**Eukaryotic translation initiation factor 3 subunit K (eif-3.K) in Caenorhabditis elegans [Q9XUP3]**

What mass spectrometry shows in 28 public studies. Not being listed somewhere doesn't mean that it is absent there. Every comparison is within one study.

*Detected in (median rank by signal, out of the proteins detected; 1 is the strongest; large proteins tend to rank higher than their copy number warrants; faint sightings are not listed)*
- L4 larva | no. 540 of 3800 (2 studies, 430 to 640)
- embryo | no. 400 of 1900 (1 study)
- larva | no. 540 of 3300 (1 study)
- whole animal | no. 650 of 4700 (4 studies, 530 to 1300)
- whole body | no. 730 of 5100 (8 studies, middle half 630 to 1100)
- gonad | no. 520 of 2500 (1 study)
- young adult | no. 790 of 5200 (2 studies, 790 to 800)
- whole organism | no. 790 of 4100 (6 studies, 490 to 1000)
- dauer larva | no. 720 of 3100 (1 study)
- adult worm | no. 790 of 2100 (1 study)
- intestine | no. 900 of 2100 (1 study)
- gravid adult | no. 2300 of 3400 (1 study)

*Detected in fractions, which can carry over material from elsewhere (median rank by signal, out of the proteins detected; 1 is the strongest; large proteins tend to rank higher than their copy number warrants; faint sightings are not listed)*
- L4 larva, mitochondria | no. 250 of 5900 (1 study)
- whole animal, insoluble fraction | no. 790 of 3900 (1 study)
- whole-animal lysate, insoluble fraction | no. 790 of 2700 (1 study)
- whole animal, polysomes | no. 870 of 2900 (1 study)
- whole-animal lysate, soluble fraction | no. 1000 of 4000 (1 study)

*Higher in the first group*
- insoluble fraction of lysate from non-synchronized hsp-17 deletion Caenorhabditis elegans heated at 37 °C | added Sip1 vs no added chaperone | 1.8× (n=4)

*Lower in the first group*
- insoluble protein aggregates from Caenorhabditis elegans | day 6 vs day 0, wild type | 2.1× (n=3)

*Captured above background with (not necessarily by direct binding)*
- GFP-Trap pull-downs from Caenorhabditis elegans | GCN-1 pull-down vs N2 control | 2.3× (n=3)

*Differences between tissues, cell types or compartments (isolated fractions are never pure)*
- Caenorhabditis elegans | gonad vs intestine, single-worm tissue | 2.1× higher (n=6)
- Caenorhabditis elegans | gonad vs intestine | 2.2× higher (n=3)